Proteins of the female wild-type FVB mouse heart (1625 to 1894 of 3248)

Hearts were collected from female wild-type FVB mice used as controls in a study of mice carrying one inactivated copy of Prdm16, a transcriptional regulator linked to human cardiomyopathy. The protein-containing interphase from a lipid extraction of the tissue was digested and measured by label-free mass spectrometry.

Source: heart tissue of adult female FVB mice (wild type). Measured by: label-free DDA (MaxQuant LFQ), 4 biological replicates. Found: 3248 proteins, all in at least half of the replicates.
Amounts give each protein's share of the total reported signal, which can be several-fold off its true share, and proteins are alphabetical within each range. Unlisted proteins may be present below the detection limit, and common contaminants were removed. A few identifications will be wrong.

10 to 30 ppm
Aars1 (Alanine--tRNA ligase, cytoplasmic) [Q8BGQ7]
Abhd18 (Protein ABHD18) [Q8C1A9]
Acox3 (Peroxisomal acyl-coenzyme A oxidase 3) [Q9EPL9]
Acsm5 (Acyl-coenzyme A synthetase ACSM5, mitochondrial) [Q8BGA8]
Acta1 (Actin, alpha skeletal muscle) [P68134]
Actr10 (Actin-related protein 10) [Q9QZB7]
Actr1b (Beta-centractin) [Q8R5C5]
Add3 (Gamma-adducin) [Q9QYB5]
Afm (Afamin) [O89020]
Agfg1 (Arf-GAP domain and FG repeat-containing protein 1) [Q8K2K6]
Aimp2 (Aminoacyl tRNA synthase complex-interacting multifunctional protein 2) [Q8R010]
Akr1b7 (Aldo-keto reductase family 1 member B7) [P21300]
Ankzf1 (tRNA endonuclease ANKZF1) [Q80UU1]
Apex1 (DNA repair nuclease/redox regulator APEX1) [P28352]
Arcn1 (Coatomer subunit delta) [Q5XJY5]
Arhgap18 (Rho GTPase-activating protein 18) [Q8K0Q5]
Arhgdib (Rho GDP-dissociation inhibitor 2) [Q61599]
Arhgef10l (Rho guanine nucleotide exchange factor 10-like protein) [A2AWP8]
Atl2 (Atlastin-2) [Q6PA06]
Atxn2 (Ataxin-2) [O70305]
Bag2 (BAG family molecular chaperone regulator 2) [Q91YN9]
Blmh (Bleomycin hydrolase) [Q8R016]
Bpgm (Bisphosphoglycerate mutase) [P15327]
Bzw1 (eIF5-mimic protein 2) [Q9CQC6]
C1qtnf9 (Complement C1q and tumor necrosis factor-related protein 9) [Q4ZJN1]
Cab39 (Calcium-binding protein 39) [Q06138]
Cacna1c (Voltage-dependent L-type calcium channel subunit alpha-1C) [A0A1W2P6T3]
Cacybp (Calcyclin-binding protein) [Q9CXW3]
Capg (Macrophage-capping protein) [P24452]
Caprin1 (Caprin-1) [Q60865]
Capza1 (F-actin-capping protein subunit alpha-1) [P47753]
Cbx3 (Chromobox protein homolog 3) [P23198]
Ccar2 (Cell cycle and apoptosis regulator protein 2) [Q8VDP4]
Cd200 (OX-2 membrane glycoprotein) [O54901]
Cd34 (Hematopoietic progenitor cell antigen CD34) [Q64314]
Cdnf (Cerebral dopamine neurotrophic factor) [Q8CC36]
Cds2 (Phosphatidate cytidylyltransferase 2) [Q99L43]
Celf2 (CUGBP Elav-like family member 2) [Q9Z0H4]
Clic5 (Chloride intracellular channel protein 5) [Q8BXK9]
Clint1 (Clathrin interactor 1) [Q99KN9]
Coa7 (Cytochrome c oxidase assembly factor 7) [Q921H9]
Commd9 (COMM domain-containing protein 9) [Q8K2Q0]
Cops5 (COP9 signalosome complex subunit 5) [O35864]
Cops6 (COP9 signalosome complex subunit 6) [O88545]
Cops8 (COP9 signalosome complex subunit 8) [Q8VBV7]
Coq4 (Ubiquinone biosynthesis protein COQ4 homolog, mitochondrial) [Q8BGB8]
Coro1c (Coronin-1C) [Q9WUM4]
Cox6a1 (Cytochrome c oxidase subunit 6A1, mitochondrial) [P43024]
Cpne1 (Copine-1) [Q8C166]
Crk (Adapter molecule crk) [Q64010]
Crkl (Crk-like protein) [P47941]
Csde1 (Cold shock domain-containing protein E1) [Q91W50]
Ctbp1 (C-terminal-binding protein 1) [O88712]
Cul2 (Cullin-2) [Q9D4H8]
Cul3 (Cullin-3) [Q9JLV5]
Cxadr (Coxsackievirus and adenovirus receptor homolog) [P97792]
Cyrib (CYFIP-related Rac1 interactor B) [Q921M7]
Dazap1 (DAZ-associated protein 1) [Q9JII5]
Dbnl (Drebrin-like protein) [Q62418]
Dcaf8 (DDB1- and CUL4-associated factor 8) [Q8N7N5]
Ddx19a (ATP-dependent RNA helicase DDX19A) [Q61655]
Ddx6 (Probable ATP-dependent RNA helicase DDX6) [P54823]
Denr (Density-regulated protein) [Q9CQJ6]
Dhdh (Trans-1,2-dihydrobenzene-1,2-diol dehydrogenase) [Q9DBB8]
Dhrs1 (Dehydrogenase/reductase SDR family member 1) [Q99L04]
Dhrs11 (Dehydrogenase/reductase SDR family member 11) [Q3U0B3]
Dnaja1 (DnaJ homolog subfamily A member 1) [P63037]
Dpep1 (Dipeptidase 1) [P31428]
Dync1li2 (Cytoplasmic dynein 1 light intermediate chain 2) [Q6PDL0]
Efemp1 (EGF-containing fibulin-like extracellular matrix protein 1) [Q8BPB5]
Efr3a (Protein EFR3 homolog A) [Q8BG67]
Egfr (Epidermal growth factor receptor) [Q01279]
Ehd3 (EH domain-containing protein 3) [Q9QXY6]
Eif2s2 (Eukaryotic translation initiation factor 2 subunit 2) [Q99L45]
Eif3l (Eukaryotic translation initiation factor 3 subunit L) [Q8QZY1]
Emc2 (ER membrane protein complex subunit 2) [Q9CRD2]
Ensa (Alpha-endosulfine) [P60840]
Entpd2 (Ectonucleoside triphosphate diphosphohydrolase 2) [O55026]
Eps15l1 (Epidermal growth factor receptor substrate 15-like 1) [Q60902]
Esam (Endothelial cell-selective adhesion molecule) [Q925F2]
Etf1 (Eukaryotic peptide chain release factor subunit 1) [Q8BWY3]
Ezr (Ezrin) [P26040]
Faf1 (FAS-associated factor 1) [P54731]
Fetub (Fetuin-B) [Q9QXC1]
Flad1 (FAD synthase) [Q8R123]
Flii (Protein flightless-1 homolog) [Q9JJ28]
Fscn1 (Fascin) [Q61553]
Galt (Galactose-1-phosphate uridylyltransferase) [Q03249]
Ganab (Neutral alpha-glucosidase AB) [Q8BHN3]
Gatb (Glutamyl-tRNA(Gln) amidotransferase subunit B, mitochondrial) [Q99JT1]
Gbp2 (Guanylate-binding protein 2) [Q9Z0E6]
Gcat (2-amino-3-ketobutyrate coenzyme A ligase, mitochondrial) [O88986]
Gda (Guanine deaminase) [Q9R111]
Gfer (FAD-linked sulfhydryl oxidase ALR) [P56213]
Gls (Glutaminase kidney isoform, mitochondrial) [D3Z7P3]
Golga4 (Golgin subfamily A member 4) [Q91VW5]
Gp9 (Platelet glycoprotein IX) [O88186]
Gphn (Gephyrin) [Q8BUV3]
Gpsm1 (G-protein-signaling modulator 1) [Q6IR34]
Grb14 (Growth factor receptor-bound protein 14) [Q9JLM9]
Gspt1 (Eukaryotic peptide chain release factor GTP-binding subunit ERF3A) [Q8R050]
Gvin1 (Interferon-induced very large GTPase 1) [Q80SU7]
H1-1 (Histone H1.1) [P43275]
Hdgf (Hepatoma-derived growth factor) [P51859]
Hdhd5 (Haloacid dehalogenase-like hydrolase domain-containing 5) [Q91WM2]
Hectd1 (E3 ubiquitin-protein ligase HECTD1) [Q69ZR2]
Herc4 (Probable E3 ubiquitin-protein ligase HERC4) [Q6PAV2]
Hmgcs2 (Hydroxymethylglutaryl-CoA synthase, mitochondrial) [P54869]
Hnrnpdl (Heterogeneous nuclear ribonucleoprotein D-like) [Q9Z130]
Hnrnpul1 (Heterogeneous nuclear ribonucleoprotein U-like protein 1) [Q8VDM6]
Hnrnpul2 (Heterogeneous nuclear ribonucleoprotein U-like protein 2) [Q00PI9]
Hscb (Iron-sulfur cluster co-chaperone protein HscB) [Q8K3A0]
Hsd17b11 (Estradiol 17-beta-dehydrogenase 11) [Q9EQ06]
Igbp1 (Immunoglobulin-binding protein 1) [Q61249]
Ighm (Immunoglobulin heavy constant mu) [P01872]
Impa1 (Inositol monophosphatase 1) [O55023]
Impa2 (Inositol monophosphatase 2) [Q91UZ5]
Insc (Protein inscuteable homolog) [Q3HNM7]
Ipo7 (Importin-7) [Q9EPL8]
Itgb1bp2 (Integrin beta-1-binding protein 2) [Q9R000]
Itih1 (Inter-alpha-trypsin inhibitor heavy chain H1) [Q61702]
Itih2 (Inter-alpha-trypsin inhibitor heavy chain H2) [Q61703]
Kcnj11 (ATP-sensitive inward rectifier potassium channel 11) [Q61743]
Kmt2c (Histone-lysine N-methyltransferase 2C) [Q8BRH4]
Kpna4 (Importin subunit alpha-3) [O35343]
Lamp2 (Lysosome-associated membrane glycoprotein 2) [P17047]
Lars1 (Leucine--tRNA ligase, cytoplasmic) [Q8BMJ2]
Ldhd (Probable D-lactate dehydrogenase, mitochondrial) [Q7TNG8]
Lnpk (Endoplasmic reticulum junction formation protein lunapark) [Q7TQ95]
Lrpap1 (Alpha-2-macroglobulin receptor-associated protein) [P55302]
Lrrc39 (Leucine-rich repeat-containing protein 39) [Q8BGI7]
Lrrfip2 (Leucine-rich repeat flightless-interacting protein 2) [A0A1L1SSC0]
Lsm4 (U6 snRNA-associated Sm-like protein LSm4) [Q9QXA5]
Luc7l2 (Putative RNA-binding protein Luc7-like 2) [Q7TNC4]
Luc7l3 (Luc7-like protein 3) [Q5SUF2]
Maip1 (m-AAA protease-interacting protein 1, mitochondrial) [Q8BHE8]
Man2b1 (Lysosomal alpha-mannosidase) [O09159]
Manf (Mesencephalic astrocyte-derived neurotrophic factor) [Q9CXI5]
Mapkapk2/Mapkapk3 (MAP kinase-activated protein kinase 2) [P49138]
Mapre3 (Microtubule-associated protein RP/EB family member 3) [Q6PER3]
Mars2 (Methionine--tRNA ligase, mitochondrial) [Q499X9]
Mat2b (Methionine adenosyltransferase 2 subunit beta) [Q99LB6]
Mesd (LRP chaperone MESD) [Q9ERE7]
Mrpl11 (Large ribosomal subunit protein uL11m) [Q9CQF0]
Mrpl18 (Large ribosomal subunit protein uL18m) [Q9CQL5]
Mrpl21 (Large ribosomal subunit protein bL21m) [Q9D1N9]
Mrpl28 (Large ribosomal subunit protein bL28m) [Q9D1B9]
Mrpl4 (Large ribosomal subunit protein uL4m) [Q9DCU6]
Mrpl47 (Large ribosomal subunit protein uL29m) [Q8K2Y7]
Mrpl53 (Large ribosomal subunit protein mL53) [Q9D1H8]
Mrpl9 (Large ribosomal subunit protein bL9m) [Q99N94]
Mrps14 (Small ribosomal subunit protein uS14m) [Q9CR88]
Mrps16 (Small ribosomal subunit protein bS16m) [Q9CPX7]
Mrps25 (Small ribosomal subunit protein mS25) [Q9D125]
Mrps28 (Small ribosomal subunit protein bS1m) [Q9CY16]
Mrps34 (Small ribosomal subunit protein mS34) [Q9JIK9]
Msrb3 (Methionine-R-sulfoxide reductase B3, mitochondrial) [Q8BU85]
Mtarc2 (Mitochondrial amidoxime reducing component 2) [Q922Q1]
Mtif2 (Translation initiation factor IF-2, mitochondrial) [Q91YJ5]
Mtm1 (Myotubularin) [Q9Z2C5]
Mtres1 (Mitochondrial transcription rescue factor 1) [Q9CQF4]
Mybbp1a (Myb-binding protein 1A) [Q7TPV4]
Mycbp (c-Myc-binding protein) [Q9EQS3]
Myh10 (Myosin-10) [Q61879]
Myh13 (Myosin, heavy polypeptide 13, skeletal muscle) [B1AR69]
Myo18b (Myosin XVIIIb) [E9PV66]
Naalad2 (N-acetylated-alpha-linked acidic dipeptidase 2) [Q9CZR2]
Ndufaf5 (Arginine-hydroxylase NDUFAF5, mitochondrial) [A2APY7]
Nit1 (Deaminated glutathione amidase) [Q8VDK1]
Npc1 (NPC intracellular cholesterol transporter 1) [O35604]
Npepl1 (Probable aminopeptidase NPEPL1) [Q6NSR8]
Nt5c2 (Cytosolic purine 5'-nucleotidase) [Q3V1L4]
Nudt2 (Bis(5'-nucleosyl)-tetraphosphatase [asymmetrical]) [P56380]
Nup93 (Nuclear pore complex protein Nup93) [Q8BJ71]
Obsl1 (Obscurin-like protein 1) [D3YYU8]
Ogt (UDP-N-acetylglucosamine--peptide N-acetylglucosaminyltransferase 110 kDa subunit) [Q8CGY8]
Ostf1 (Osteoclast-stimulating factor 1) [Q62422]
Pdcd6 (Programmed cell death protein 6) [P12815]
Pdf (Peptide deformylase, mitochondrial) [S4R2K0]
Pdlim7 (PDZ and LIM domain protein 7) [Q3TJD7]
Pdxk (Pyridoxal kinase) [Q8K183]
Pex19 (Peroxisomal biogenesis factor 19) [Q8VCI5]
Phkb (Phosphorylase b kinase regulatory subunit beta) [Q7TSH2]
Phldb1 (Pleckstrin homology-like domain family B member 1) [Q6PDH0]
Phpt1 (14 kDa phosphohistidine phosphatase) [Q9DAK9]
Poglut3 (Protein O-glucosyltransferase 3) [G5E897]
Ppp1r13l (RelA-associated inhibitor) [Q5I1X5]
Prkca (Protein kinase C alpha type) [P20444]
Prkcsh (Glucosidase 2 subunit beta) [O08795]
Prkg1 (cGMP-dependent protein kinase 1) [P0C605]
Prpf19 (Pre-mRNA-processing factor 19) [Q99KP6]
Prpf8 (Pre-mRNA-processing-splicing factor 8) [Q99PV0]
Psma3 (Proteasome subunit alpha type-3) [O70435]
Psma4 (Proteasome subunit alpha type-4) [Q9R1P0]
Psmd4 (26S proteasome non-ATPase regulatory subunit 4) [O35226]
Psmf1 (Proteasome inhibitor PI31 subunit) [Q8BHL8]
Psmg2 (Proteasome assembly chaperone 2) [Q9EST4]
Ptbp1 (Polypyrimidine tract-binding protein 1) [P17225]
Ptpa (Serine/threonine-protein phosphatase 2A activator) [P58389]
Purb (Transcriptional regulator protein Pur-beta) [O35295]
Pycr3 (Pyrroline-5-carboxylate reductase 3) [Q9DCC4]
Qrsl1 (Glutamyl-tRNA(Gln) amidotransferase subunit A, mitochondrial) [Q9CZN8]
Rab5a (Ras-related protein Rab-5A) [Q9CQD1]
Rab6a/Rab6b (Ras-related protein Rab-6A) [P35279]
Rabggta (Geranylgeranyl transferase type-2 subunit alpha) [Q9JHK4]
Rangap1 (Ran GTPase-activating protein 1) [P46061]
Rpl3 (Large ribosomal subunit protein uL3) [P27659]
RtcA (RNA 3'-terminal phosphate cyclase) [Q9D7H3]
S100a10 (Protein S100-A10) [P08207]
Safb (Scaffold attachment factor B1) [D3YXK2]
Sec31a (Protein transport protein Sec31A) [Q3UPL0]
Serhl (Serine hydrolase-like protein) [Q9EPB5]
Serpina6 (Corticosteroid-binding globulin) [Q06770]
Serpinb9 (Leukocyte elastase inhibitor) [O08797]
Serpine2 (Glia-derived nexin) [Q07235]
Serping1 (Plasma protease C1 inhibitor) [P97290]
Set (Protein SET) [Q9EQU5]
Sf1 (Splicing factor 1) [Q64213]
Sf3a1 (Splicing factor 3A subunit 1) [Q8K4Z5]
Sf3b1 (Splicing factor 3B subunit 1) [Q99NB9]
Sgta (Small glutamine-rich tetratricopeptide repeat-containing protein alpha) [Q8BJU0]
Sh3glb2 (Endophilin-B2) [Q8R3V5]
Sirt2 (NAD-dependent protein deacetylase sirtuin-2) [Q8VDQ8]
Skp1 (S-phase kinase-associated protein 1) [Q9WTX5]
Skt (Sickle tail protein) [A2AQ25]
Slc25a22 (Mitochondrial glutamate carrier 1) [Q9D6M3]
Slirp (SRA stem-loop-interacting RNA-binding protein, mitochondrial) [Q9D8T7]
Smc1a (Structural maintenance of chromosomes protein 1A) [Q9CU62]
Snrnp70 (U1 small nuclear ribonucleoprotein 70 kDa) [Q62376]
Spryd4 (SPRY domain-containing protein 4) [Q91WK1]
Srpra (Signal recognition particle receptor subunit alpha) [Q9DBG7]
Stoml2 (Stomatin-like protein 2, mitochondrial) [Q99JB2]
Stx12 (Syntaxin-12) [Q9ER00]
Sun2 (SUN domain-containing protein 2) [Q8BJS4]
Tamm41 (Phosphatidate cytidylyltransferase, mitochondrial) [Q3TUH1]
Tgfb1i1 (Transforming growth factor beta-1-induced transcript 1 protein) [Q62219]
Timm21 (Mitochondrial import inner membrane translocase subunit Tim21) [Q8CCM6]
Tmed10 (Transmembrane emp24 domain-containing protein 10) [Q9D1D4]
Tmed4 (Transmembrane emp24 domain-containing protein 4) [Q8R1V4]
Tmem11 (Transmembrane protein 11, mitochondrial) [Q8BK08]
Tmem126a (Transmembrane protein 126A) [Q9D8Y1]
Tmlhe (Trimethyllysine dioxygenase, mitochondrial) [Q91ZE0]
Tmx1 (Thioredoxin-related transmembrane protein 1) [Q8VBT0]
Tnpo1 (Transportin-1) [Q8BFY9]
Top2b (DNA topoisomerase 2-beta) [Q64511]
Tpp1 (Tripeptidyl-peptidase 1) [O89023]
Trak1 (Trafficking kinesin-binding protein 1) [Q6PD31]
Trim28 (Transcription intermediary factor 1-beta) [Q62318]
Trim55 (Tripartite motif-containing 55) [G3X8Y1]
Trip10 (Cdc42-interacting protein 4) [Q8CJ53]
Trmu (Mitochondrial tRNA-specific 2-thiouridylase 1) [Q9DAT5]
Tsg101 (Tumor susceptibility gene 101 protein) [Q61187]
Txndc5 (Thioredoxin domain-containing protein 5) [Q91W90]
U2af2 (Splicing factor U2AF 65 kDa subunit) [P26369]
Uaca (Uveal autoantigen with coiled-coil domains and ankyrin repeats) [Q8CGB3]
Uba6 (Ubiquitin-like modifier-activating enzyme 6) [Q8C7R4]
Ubap2l (Ubiquitin-associated protein 2-like) [Q80X50]
Ube2i (SUMO-conjugating enzyme UBC9) [P63280]
Ube3a (Ubiquitin-protein ligase E3A) [O08759]
Ubqln1 (Ubiquilin-1) [Q8R317]
Ubqln4 (Ubiquilin-4) [Q99NB8]
Upf1 (Regulator of nonsense transcripts 1) [Q9EPU0]
Use1 (Vesicle transport protein USE1) [Q9CQ56]
Usp15 (Ubiquitin carboxyl-terminal hydrolase 15) [Q8R5H1]
Vamp3 (Vesicle-associated membrane protein 3) [P63024]
Vps4a (Vacuolar protein sorting-associated protein 4A) [Q8VEJ9]
Vtn (Vitronectin) [P29788]
Xpo1 (Exportin-1) [Q6P5F9]
Ybx1 (Y-box-binding protein 1) [P62960]
Ythdf3 (YTH domain-containing family protein 3) [Q8BYK6]